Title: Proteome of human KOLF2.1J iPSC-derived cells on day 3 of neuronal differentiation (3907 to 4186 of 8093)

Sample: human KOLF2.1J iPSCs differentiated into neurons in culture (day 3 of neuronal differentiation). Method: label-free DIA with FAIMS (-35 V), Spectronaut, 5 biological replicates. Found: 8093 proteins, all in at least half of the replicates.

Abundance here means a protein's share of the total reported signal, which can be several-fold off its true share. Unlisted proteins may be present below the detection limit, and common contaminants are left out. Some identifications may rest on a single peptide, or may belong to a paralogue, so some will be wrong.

3907. ECI1 — 26 ppm
3908. PRTFDC1 — 26 ppm
3909. KDM5C — 26 ppm
3910. OTUD4 — 26 ppm
3911. CLDN6 — 26 ppm
3912. PRC1 — 26 ppm
3913. TASOR — 26 ppm
3914. GRB10 — 26 ppm
3915. EZH2 — 26 ppm
3916. BRAP — 26 ppm
3917. TUT1 — 26 ppm
3918. BICD1 — 26 ppm
3919. WFIKKN1 — 26 ppm
3920. MCRS1 — 26 ppm
3921. LRRC4B — 26 ppm
3922. KDM4A — 26 ppm
3923. NKAIN1 — 26 ppm
3924. UBP1 — 26 ppm
3925. TMED1 — 26 ppm
3926. TTF2 — 26 ppm
3927. GATD1 — 26 ppm
3928. REEP4 — 26 ppm
3929. NPTX1 — 26 ppm
3930. AKAP1 — 26 ppm
3931. APC — 26 ppm
3932. ELOVL2 — 26 ppm, found in 4 of 5
3933. SMAP2 — 26 ppm
3934. RELCH — 26 ppm
3935. QKI — 26 ppm
3936. MCC — 26 ppm
3937. CPLX2 — 26 ppm
3938. RAB3D — 26 ppm
3939. TUSC3 — 26 ppm
3940. EEF1AKMT2 — 26 ppm
3941. TAB1 — 26 ppm
3942. MCAM — 26 ppm
3943. UQCC1 — 26 ppm
3944. ATCAY — 26 ppm
3945. FNTA — 26 ppm
3946. DGKA — 26 ppm
3947. CCDC134 — 26 ppm
3948. HSPA12A — 26 ppm
3949. NFATC4 — 26 ppm
3950. CDK9 — 26 ppm
3951. RANBP10 — 26 ppm
3952. RAB5B — 26 ppm
3953. CSNK1A1 — 25 ppm
3954. NCBP2AS2 — 25 ppm
3955. E9PSI1 – Transmembrane 9 superfamily member — 25 ppm
3956. PNPLA4 — 25 ppm
3957. PCMTD2 — 25 ppm
3958. CHUK — 25 ppm
3959. GLA — 25 ppm
3960. MRPS34 — 25 ppm
3961. CDK17 — 25 ppm
3962. CAMK4 — 25 ppm
3963. RYR1 — 25 ppm
3964. NPTX2 — 25 ppm
3965. ATP6V1D — 25 ppm
3966. POLR3E — 25 ppm
3967. IKBKB — 25 ppm
3968. TRAPPC12 — 25 ppm
3969. TCF7L2 — 25 ppm
3970. SARDH — 25 ppm
3971. PNPLA8 — 25 ppm
3972. SAMD15 — 25 ppm, found in 4 of 5
3973. BRWD1 — 25 ppm
3974. SEMA4C — 25 ppm
3975. SUOX — 25 ppm
3976. FRMD6 — 25 ppm
3977. IQGAP3 — 25 ppm
3978. NDUFA11 — 25 ppm
3979. THOC7 — 25 ppm
3980. JUP — 25 ppm
3981. GTF2B — 25 ppm
3982. EDEM3 — 25 ppm
3983. LIPA — 25 ppm
3984. PARP16 — 25 ppm
3985. TRIM25 — 25 ppm
3986. POLR3D — 25 ppm
3987. PARS2 — 25 ppm
3988. MFHAS1 — 25 ppm
3989. PPOX — 25 ppm
3990. C5orf22 — 25 ppm
3991. COMMD4 — 25 ppm
3992. EXTL3 — 25 ppm
3993. DGUOK — 25 ppm
3994. PCYT1A — 25 ppm
3995. PIKFYVE — 25 ppm
3996. MADD — 25 ppm
3997. FBXO30 — 25 ppm
3998. EHHADH — 25 ppm
3999. PRCC — 25 ppm
4000. HIRA — 25 ppm
4001. IREB2 — 25 ppm
4002. TXNIP — 25 ppm
4003. FRA10AC1 — 25 ppm
4004. OGFOD1 — 25 ppm
4005. MTPN — 25 ppm
4006. KATNA1 — 25 ppm
4007. SUCLG2 — 25 ppm
4008. VWDE — 25 ppm
4009. POLR2M — 25 ppm
4010. CDV3 — 25 ppm
4011. PPP1R12C — 25 ppm
4012. MUC19 — 25 ppm
4013. KCTD5 — 25 ppm
4014. FRAS1 — 25 ppm
4015. TTK — 25 ppm
4016. TMLHE — 25 ppm
4017. LIN7A — 25 ppm
4018. NHERF1 — 25 ppm
4019. RAPGEF5 — 25 ppm
4020. IRF3 — 25 ppm
4021. CHST8 — 25 ppm
4022. COX20 — 25 ppm
4023. EPS15 — 24 ppm
4024. TPM2 — 24 ppm
4025. SDK2 — 24 ppm
4026. ACOX3 — 24 ppm
4027. NDUFV2 — 24 ppm
4028. KPTN — 24 ppm
4029. KDM4C — 24 ppm
4030. PLCL2 — 24 ppm
4031. ZNF217 — 24 ppm
4032. PUS7L — 24 ppm
4033. SLC9A1 — 24 ppm
4034. RINT1 — 24 ppm
4035. AGTPBP1 — 24 ppm
4036. CCZ1B/CCZ1 — 24 ppm
4037. DGKI — 24 ppm
4038. DGCR8 — 24 ppm
4039. MANEA — 24 ppm
4040. PSD3 — 24 ppm
4041. KAT14 — 24 ppm
4042. DBI — 24 ppm
4043. ERC1 — 24 ppm
4044. HPRT1 — 24 ppm
4045. MED27 — 24 ppm
4046. HECTD4 — 24 ppm
4047. TBC1D5 — 24 ppm
4048. TADA3 — 24 ppm
4049. TXNDC9 — 24 ppm
4050. PCDHB2 — 24 ppm
4051. FRYL — 24 ppm
4052. USP22 — 24 ppm
4053. ARFIP1 — 24 ppm
4054. CADM4 — 24 ppm
4055. BACC1 — 24 ppm
4056. MITD1 — 24 ppm
4057. GJA1 — 24 ppm
4058. ARSA — 24 ppm
4059. FMNL3 — 24 ppm
4060. THAP12 — 24 ppm
4061. FAM8A1 — 24 ppm
4062. BPNT2 — 24 ppm
4063. ZNF579 — 24 ppm
4064. PDF — 24 ppm
4065. RHOT1 — 24 ppm
4066. ABHD14A-ACY1 — 24 ppm
4067. NSD3 — 24 ppm
4068. LRCH3 — 24 ppm
4069. MAPRE3 — 24 ppm
4070. TUT7 — 24 ppm
4071. INSM1 — 24 ppm
4072. ZFYVE16 — 24 ppm
4073. CTSA — 24 ppm
4074. USP16 — 24 ppm
4075. LMCD1 — 24 ppm
4076. OSBPL11 — 24 ppm
4077. NBEA — 24 ppm
4078. ENGASE — 24 ppm
4079. ERCC3 — 24 ppm
4080. SEPTIN8 — 24 ppm
4081. ELP2 — 24 ppm
4082. KLF13 — 24 ppm
4083. TBC1D17 — 24 ppm
4084. THUMPD2 — 24 ppm, found in 4 of 5
4085. RALGAPA1 — 24 ppm
4086. SCAI — 24 ppm
4087. RPL34 — 24 ppm
4088. BPHL — 24 ppm
4089. ROR2 — 24 ppm
4090. DUSP3 — 24 ppm
4091. ZC3H7A — 24 ppm
4092. TBC1D24 — 24 ppm
4093. ALDH1L2 — 24 ppm
4094. ACAP2 — 24 ppm
4095. KHNYN — 24 ppm
4096. PAFAH2 — 24 ppm
4097. RNF213 — 24 ppm
4098. CABLES2 — 24 ppm
4099. ERCC4 — 24 ppm
4100. MLF2 — 24 ppm
4101. PLPBP — 24 ppm
4102. MTARC1 — 24 ppm
4103. CHCHD6 — 24 ppm
4104. INTS6 — 23 ppm
4105. VEZT — 23 ppm
4106. KLHL7 — 23 ppm
4107. SQSTM1 — 23 ppm
4108. KANSL3 — 23 ppm
4109. TRIP6 — 23 ppm
4110. ADAMTS19 — 23 ppm
4111. EFNA5 — 23 ppm
4112. TBK1 — 23 ppm
4113. DCP2 — 23 ppm
4114. HS1BP3 — 23 ppm
4115. ZNF574 — 23 ppm
4116. ZNF689 — 23 ppm
4117. NDUFAF4 — 23 ppm
4118. COA4 — 23 ppm
4119. NMT2 — 23 ppm
4120. FBXO3 — 23 ppm
4121. CUTC — 23 ppm
4122. THNSL1 — 23 ppm
4123. MGRN1 — 23 ppm
4124. CCDC97 — 23 ppm
4125. TBC1D22B — 23 ppm
4126. ANK3 — 23 ppm
4127. CNOT9 — 23 ppm
4128. MTFR1 — 23 ppm
4129. AP1M2 — 23 ppm
4130. CTDNEP1 — 23 ppm
4131. CDK13 — 23 ppm
4132. YJU2 — 23 ppm
4133. LRCH1 — 23 ppm
4134. RALGAPA2 — 23 ppm
4135. HEBP2 — 23 ppm
4136. NSA2 — 23 ppm
4137. POLRMT — 23 ppm
4138. TRIOBP — 23 ppm
4139. TFPI2 — 23 ppm
4140. NHEJ1 — 23 ppm
4141. SESN3 — 23 ppm
4142. SRC — 23 ppm
4143. TRMT2A — 23 ppm
4144. CPOX — 23 ppm
4145. SERPINI1 — 23 ppm
4146. CPE — 23 ppm
4147. NUP42 — 23 ppm
4148. PHKA2 — 23 ppm
4149. LAD1 — 23 ppm
4150. STAT5B — 23 ppm
4151. CIT — 23 ppm
4152. DDAH1 — 23 ppm
4153. LSM14B — 23 ppm
4154. SKP2 — 23 ppm
4155. POLB — 23 ppm
4156. FBXO2 — 23 ppm
4157. GTDC1 — 23 ppm
4158. PEX5 — 23 ppm
4159. GYG2 — 23 ppm
4160. NOMO3/NOMO2 — 23 ppm
4161. CXXC1 — 23 ppm
4162. POLG — 23 ppm
4163. ACADS — 23 ppm
4164. ERGIC1 — 23 ppm
4165. EXOC3 — 23 ppm
4166. ST7 — 23 ppm
4167. ARHGAP32 — 23 ppm
4168. FITM2 — 23 ppm
4169. ECHDC3 — 23 ppm
4170. ALKBH2 — 23 ppm
4171. NT5C3A — 23 ppm
4172. PAXIP1 — 23 ppm
4173. INPP5A — 23 ppm
4174. B4GALT4 — 23 ppm
4175. EML5 — 23 ppm
4176. LSM3 — 23 ppm
4177. SLC29A1 — 23 ppm
4178. CCNH — 23 ppm
4179. SPIN1 — 23 ppm
4180. RRM2B — 23 ppm
4181. ARL14EP — 23 ppm
4182. LPCAT4 — 23 ppm
4183. STX6 — 23 ppm
4184. DCUN1D1 — 23 ppm
4185. YIF1B — 22 ppm
4186. CSTF2T — 22 ppm